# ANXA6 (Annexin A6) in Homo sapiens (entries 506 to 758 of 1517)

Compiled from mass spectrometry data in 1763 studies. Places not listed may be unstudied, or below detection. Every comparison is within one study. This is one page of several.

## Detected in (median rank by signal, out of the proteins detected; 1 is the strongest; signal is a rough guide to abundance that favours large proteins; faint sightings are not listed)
- motor cortex: #210 of 3000 (1 study)
- kidney: #200 of 2700 (10 studies, middle half 130 to 270)
- pheochromocytoma cells: #230 of 3600 (1 study)
- HK-2 cells (Homo sapiens with Severe acute respiratory syndrome coronavirus 2): #260 of 4300 (1 study)
- interventricular septum: #290 of 5400 (1 study)
- gingival crevicular fluid (Homo sapiens with microbial community): #190 of 2500 (1 study)
- peritoneum: #70 of 320 (1 study)
- lymph node: #180 of 2000 (1 study)
- naive pluripotent stem cells: #260 of 4300 (1 study)
- ovarian clear cell carcinoma cells: #310 of 6100 (1 study)
- giant cell tumor of bone cells: #330 of 7000 (1 study)
- THP-1 cells: #260 of 4400 (19 studies, middle half 140 to 590)
- ME-1 cells: #300 of 5800 (1 study)
- SW480 cells: #320 of 6500 (9 studies, middle half 140 to 380)
- vertebral bone: #76 of 360 (1 study)
- pancreatic cancer cells: #320 of 6300 (3 studies, 38 to 440)
- coronary artery endothelial cells: #260 of 3900 (4 studies, 51 to 360)
- parietal cortex: #250 of 3700 (1 study)
- sputum: #180 of 1800 (3 studies, 87 to 1000)
- iPSC-derived midbrain dopaminergic neurons: #340 of 6800 (2 studies, 320 to 370)
- HAP1 cells: #350 of 7000 (12 studies, middle half 250 to 400)
- SK-N-BE(2) cells: #340 of 6600 (2 studies, 210 to 460)
- SK-HEP-1 cells: #250 of 3600 (1 study)
- U-87 MG cells: #300 of 5200 (4 studies, 230 to 410)
- RERF-LC-KJ cells: #240 of 3300 (1 study)
- C3A cells: #240 of 3400 (1 study)
- skin tumor: #250 of 3500 (2 studies, 200 to 300)
- colon organoids: #250 of 3300 (3 studies, 240 to 1500)
- MelJuSo cells: #300 of 5000 (2 studies, 280 to 330)
- mammary xenograft tumor (Homo sapiens with Mus musculus): #390 of 8100 (1 study)
- Flp-In 293 cells: #380 of 7700 (1 study)
- peripheral nerve: #92 of 450 (1 study)
- NT2-D1 cells: #300 of 4800 (1 study)
- Ishikawa cells: #320 of 5400 (2 studies, 270 to 370)
- HL-60 cells: #270 of 3800 (5 studies, 46 to 1800)
- arterial media: #110 of 670 (1 study)
- occipital cortex: #270 of 3800 (1 study)
- breast cell lines: #210 of 2300 (1 study)
- SUP-T1 cells: #230 of 2700 (2 studies, 120 to 340)
- heart: #210 of 2400 (6 studies, 70 to 250)
- H1299 cells: #380 of 7300 (3 studies, 160 to 520)
- telencephalic organoids: #340 of 5900 (1 study)
- SH-SY5Y cells: #370 of 7100 (15 studies, middle half 320 to 550)
- MIA PaCa-2 cells: #320 of 5200 (12 studies, middle half 160 to 490)
- Kasumi-1 cells: #300 of 4500 (3 studies, 49 to 3000)
- ECRF24 cells: #260 of 3300 (1 study)
- MDA-MB-436 cells: #180 of 1600 (1 study)
- brain parenchyma: #110 of 570 (1 study)
- oral squamous cell carcinoma tissue: #190 of 1700 (1 study)
- hCMEC/D3 cells: #340 of 5500 (2 studies, 220 to 460)
- iPS cells: #270 of 3400 (5 studies, 220 to 410)
- Caco-2 cells (Homo sapiens with Severe acute respiratory syndrome coronavirus 2): #330 of 5100 (4 studies, 140 to 1300)
- microglia: #400 of 7200 (1 study)
- 451Lu cells: #300 of 4000 (1 study)
- glioblastoma stem cells: #280 of 3400 (1 study)
- HT-1080 cells: #340 of 5000 (5 studies, 220 to 490)
- 1411H cells: #220 of 2100 (1 study)
- epithelium overlying fibroblastic foci: #240 of 2500 (1 study)
- anus: #240 of 2600 (1 study)
- articular cartilage middle zone: #50 of 110 (1 study)
- seminal vesicle: #210 of 1800 (1 study)
- lymphoma cell lines: #460 of 9100 (1 study)
- SW480 and SW620 cells: #290 of 3700 (1 study)
- NCI-H1650 cells: #280 of 3300 (1 study)
- RKO cells: #350 of 5200 (9 studies, middle half 250 to 390)
- articular cartilage: #120 of 630 (3 studies, 51 to 130)
- HepG2 cells: #380 of 5800 (21 studies, middle half 220 to 520)
- pancreatic cancer cell lines: #290 of 3500 (1 study)
- NT2 cells: #390 of 6100 (2 studies, 380 to 390)
- pancreatic duct-like organoids: #360 of 5200 (2 studies, 200 to 520)
- HFE145 cells: #240 of 2400 (1 study)
- neural stem cells: #460 of 8400 (2 studies, 400 to 530)
- iPSC-derived neurons: #420 of 6800 (6 studies, 290 to 1900)
- inner annulus fibrosus: #160 of 970 (1 study)
- germinal vesicle oocytes: #390 of 6000 (1 study)
- pluripotent stem cells: #380 of 5600 (1 study)
- OVSAHO cells: #360 of 5000 (1 study)
- Huh7 cells: #430 of 7000 (12 studies, middle half 190 to 820)
- Caco-2 cells: #360 of 4900 (6 studies, 130 to 1300)
- neural progenitor cells: #390 of 5700 (5 studies, 380 to 1000)
- temporal lobe: #320 of 3800 (1 study)
- ventricular zone: #260 of 2600 (1 study)
- induced pluripotent stem cells: #440 of 7000 (20 studies, middle half 360 to 590)
- bile duct: #280 of 2800 (2 studies, 250 to 300)
- palmar fascia: #67 of 160 (1 study)
- A549-hACE2 cells (Homo sapiens with Severe acute respiratory syndrome coronavirus 2): #430 of 6700 (1 study)
- lung adenocarcinoma: #370 of 4800 (2 studies, 340 to 400)
- cerebellar white matter: #160 of 890 (1 study)
- 2-cell embryo: #420 of 6100 (1 study)
- SNU-C5 cells (Homo sapiens with Escherichia coli): #510 of 9100 (1 study)
- A375R cells: #400 of 5600 (1 study)
- ACH-3P cells: #270 of 2600 (1 study)
- iPSC-derived neural stem cells: #210 of 1500 (1 study)
- ChiPS4 cells: #340 of 3900 (1 study)
- colorectal cancer organoids: #370 of 4600 (4 studies, 320 to 650)
- A549-hACE2 cells: #440 of 6700 (1 study)
- jaw bone: #74 of 190 (1 study)
- kidney tubules: #380 of 5000 (1 study)
- LP-1 cells: #490 of 8100 (1 study)
- patient-derived glioblastoma cells: #350 of 4100 (1 study)
- MFM223 and MDA-MB-231 cells: #460 of 6900 (1 study)
- glioma stem cells: #460 of 7000 (3 studies, 250 to 680)
- iPSC-derived neural stem cells (Homo sapiens with Dengue virus): #210 of 1500 (1 study)
- A549-ACE2 cells (Homo sapiens with Severe acute respiratory syndrome coronavirus 2): #420 of 5700 (3 studies, 360 to 1300)
- stem cell-derived cerebral organoids: #410 of 5600 (1 study)
- bronchial epithelial cells (Homo sapiens with Severe acute respiratory syndrome coronavirus 2): #410 of 5400 (1 study)
- HEK293T cells: #400 of 5100 (48 studies, middle half 230 to 560)
- WM-266-4 cells: #280 of 2500 (1 study)
- thrombus: #240 of 1800 (2 studies, 130 to 340)
- cerebral arteries: #120 of 430 (1 study)
- intestine: #270 of 2400 (2 studies, 180 to 370)
- kidney stone: #110 of 400 (1 study)
- A549 cells (Homo sapiens with Simian adenovirus Y25 with Severe acute respiratory syndrome coronavirus 2): #450 of 6400 (1 study)
- dorsal subventricular zone: #160 of 770 (1 study)
- QBI-293 cells: #480 of 7000 (1 study)
- HCT116 cells: #410 of 5100 (34 studies, middle half 300 to 590)
- SU-DIPGXIII cells: #290 of 2600 (1 study)
- ocular surface: #230 of 1600 (1 study)
- A549-ACE2 cells: #430 of 5700 (3 studies, 420 to 1300)
- Caki-1 cells: #270 of 2200 (3 studies, 100 to 310)
- lymph: #92 of 250 (1 study)
- SIG-M5 cells: #440 of 5800 (1 study)
- breast lobules: #180 of 900 (1 study)
- A375 cells: #440 of 5600 (16 studies, middle half 300 to 770)
- rectal cancer: #370 of 4000 (1 study)
- SNU-387 cells: #470 of 6300 (2 studies, 260 to 690)
- bronchoalveolar lavage fluid: #260 of 1900 (4 studies, 73 to 640)
- vestibular schwannoma: #140 of 530 (1 study)
- A549 cells (Homo sapiens with Human adenovirus C serotype 5): #450 of 5600 (1 study)
- head and neck squamous cell carcinoma tumor: #580 of 9200 (1 study)
- MCF7 cells: #390 of 4200 (35 studies, middle half 220 to 540)
- melanoma tumor: #320 of 2700 (1 study)
- LN-18 cells: #290 of 2300 (1 study)
- brain capillary: #120 of 390 (1 study)
- lens capsule: #160 of 680 (2 studies, 140 to 170)
- SNU-C5 cells: #550 of 8000 (1 study)
- HEK293 Flp-In cells: #570 of 8400 (1 study)
- Huh7 xenograft tumor (Homo sapiens with Mus musculus): #410 of 4400 (1 study)
- iPSC-derived neural stem cells (Homo sapiens with Zika virus): #240 of 1500 (1 study)
- surgical drain fluid: #260 of 1700 (1 study)
- OV81.2 cells: #530 of 7200 (1 study)
- blastocyst: #480 of 5800 (1 study)
- PC-3 and PC-3M cells: #320 of 2600 (1 study)
- PeTa cells: #380 of 3700 (1 study)
- HFE cells: #260 of 1700 (1 study)
- cultured cancer cells: #590 of 8300 (1 study)
- bronchial epithelial cells (Homo sapiens with Severe acute respiratory syndrome-related coronavirus): #480 of 5400 (1 study)
- saliva (microbial community with Homo sapiens): #230 of 1200 (2 studies, 47 to 410)
- duodenum: #240 of 1300 (2 studies, 180 to 290)
- amniotic fluid cells: #280 of 1800 (3 studies, 210 to 1200)
- brain organoids (Homo sapiens with Oropouche virus): #480 of 5200 (1 study)
- BEAS-2B cells: #330 of 2500 (3 studies, 140 to 360)
- MNT-1 cells: #500 of 5800 (2 studies, 450 to 560)
- inner limiting membrane: #170 of 670 (1 study)
- neural stem cell spheroids: #340 of 2600 (1 study)
- neural retina: #190 of 810 (1 study)
- LNCaP cells: #470 of 5000 (8 studies, middle half 350 to 810)
- articular cartilage superficial zone: #74 of 120 (1 study)
- HMEC-1 cells: #390 of 3300 (1 study)
- diffuse intrinsic pontine glioma cells: #350 of 2600 (1 study)
- HEK293 cells: #500 of 5400 (53 studies, middle half 340 to 780)
- SUIT-2.028 cells: #290 of 1700 (1 study)
- articular cartilage deep zone: #69 of 99 (1 study)
- colorectal adenoma: #500 of 5200 (2 studies, 500 to 510)
- NP/inner annulus fibrosus: #220 of 990 (1 study)
- A2780 cells: #550 of 6100 (4 studies, 320 to 1000)
- IGROV1 cells: #510 of 5200 (1 study)
- UM-UC-3 cells: #460 of 4100 (2 studies, 160 to 750)
- endometrium: #450 of 4000 (1 study)
- KYSE-270 cells: #650 of 8300 (1 study)
- DU145 cells: #570 of 6200 (2 studies, 510 to 630)
- HCC38 cells: #220 of 960 (1 study)
- MOLT-4 cells: #540 of 5600 (2 studies, 88 to 1000)
- SUIT-2 cells: #330 of 2100 (1 study)
- nucleus pulposus: #210 of 830 (1 study)
- PANC-1 and stellate cell co-culture: #340 of 2200 (1 study)
- Flp-In T-REx 293 cells: #670 of 8300 (1 study)
- H9 embryonic stem cells: #500 of 4600 (1 study)
- HEK293A cells: #490 of 4400 (1 study)
- WaGa cells (Homo sapiens with Merkel cell polyomavirus): #480 of 4200 (1 study)
- SKOV3-IP1 cells: #600 of 6300 (1 study)
- wound fluid: #210 of 750 (1 study)
- VL-17A cells: #600 of 6100 (1 study)
- KG-1 cells: #600 of 6000 (1 study)
- T24 cells: #510 of 4400 (4 studies, 91 to 3500)
- HUVEC-CS cells: #600 of 5900 (1 study)
- OCI-Ly1 cells: #690 of 7900 (1 study)
- intracranial artery: #160 of 420 (1 study)
- NBL-S cells: #490 of 3900 (1 study)
- BE(2)-C cells: #590 of 5400 (2 studies, 560 to 610)
- lateral ganglionic eminence: #220 of 770 (1 study)
- HPB-ALL cells: #460 of 3200 (1 study)
- MDA-MB-415 cells: #510 of 4000 (1 study)
- JeKo-1 cells: #600 of 5500 (1 study)
- medial ganglionic eminence: #220 of 760 (1 study)
- T-REx-293 cells: #680 of 7100 (2 studies, 620 to 740)
- BeWo b30 cells: #510 of 4000 (1 study)
- Huh-7 Lunet cells: #420 of 2700 (1 study)
- NCI-H660 cells: #800 of 9500 (1 study)
- LGG275 astrocytoma cells: #600 of 5300 (1 study)
- lung fibroblasts on scaffold: #160 of 390 (1 study)
- EGI-1 cells: #630 of 5800 (1 study)
- Calu-3 cells (Homo sapiens with Severe acute respiratory syndrome coronavirus 2): #720 of 7400 (3 studies, 680 to 1700)
- OMM2.5 cells: #480 of 3400 (1 study)
- MDA-MB-468 cells: #630 of 5600 (5 studies, 510 to 860)
- follicular fluid: #260 of 980 (1 study)
- medulla oblongata: #460 of 2900 (1 study)
- DLD-1 cells: #560 of 4200 (8 studies, middle half 510 to 1100)
- ES-2 cells: #600 of 4800 (1 study)
- skin dermal-epidermal junction: #270 of 920 (1 study)
- Caki-2 cells: #400 of 2100 (2 studies, 340 to 460)
- BJ fibroblasts: #440 of 2500 (1 study)
- 22Rv1 cells: #630 of 5100 (9 studies, middle half 300 to 1300)
- Patu-T cells: #460 of 2800 (1 study)
- transplanted colon organoids: #620 of 4700 (1 study)
- A549 cells: #720 of 6200 (32 studies, middle half 500 to 1000)
- tumor interstitial fluid: #440 of 2200 (1 study)
- iPSC-derived midbrain progenitor cells: #770 of 6700 (1 study)
- SK-OV-3 cells: #630 of 4400 (4 studies, 280 to 1500)
- SW1463 cells: #880 of 8600 (1 study)
- NLF cells: #570 of 3600 (1 study)
- embryonic stem cells: #800 of 6900 (5 studies, 260 to 1300)
- iPSC-derived cardiomyocyte differentiation culture: #640 of 4400 (1 study)
- sperm: #560 of 3300 (8 studies, middle half 250 to 660)
- SK-N-BE(2)-C cells: #660 of 4700 (1 study)
- frontal lobe: #530 of 3000 (1 study)
- Panc-1 cells: #750 of 5900 (6 studies, 660 to 1200)
- alveolar type 2 epithelial cells: #500 of 2600 (1 study)
- SCC13 cells: #660 of 4400 (1 study)
- honeycomb cyst airway: #590 of 3500 (1 study)
- low-grade serous ovarian carcinoma cell lines: #740 of 5500 (1 study)
- LN-229 cells: #440 of 2000 (2 studies, 380 to 500)
- sweat: #310 of 920 (2 studies, 300 to 310)
- RCC4 cells: #810 of 6300 (1 study)
- intrahepatic cholangiocarcinoma cell lines: #530 of 2700 (1 study)
- drain fluid: #400 of 1500 (1 study)
- A549 cells (Homo sapiens with Influenza A virus): #880 of 7100 (4 studies, 670 to 1100)
- double-positive cells: #790 of 5800 (1 study)
- CHP-212 cells: #460 of 1900 (1 study)
- CaOV3 cells: #750 of 5000 (1 study)
- infrarenal aorta: #510 of 2300 (1 study)
- urothelial cells (Homo sapiens with BK polyomavirus): #920 of 7500 (1 study)
- urothelial cells: #920 of 7500 (1 study)
- UMRC-2 cells: #520 of 2400 (1 study)
- A549 cells (Homo sapiens with Influenza B virus): #780 of 5300 (1 study)
- LUHMES cells: #740 of 4700 (2 studies, 430 to 1100)
- blood: #340 of 950 (1 study)
- stool: #210 of 370 (1 study)
- prostate tumor xenograft: #430 of 1500 (1 study)
- gingiva: #420 of 1400 (1 study)
- iPSC-derived neuronal cells: #980 of 7600 (1 study)
- U251 cells: #840 of 5400 (3 studies, 680 to 1000)
- SF188 cells: #600 of 2800 (1 study)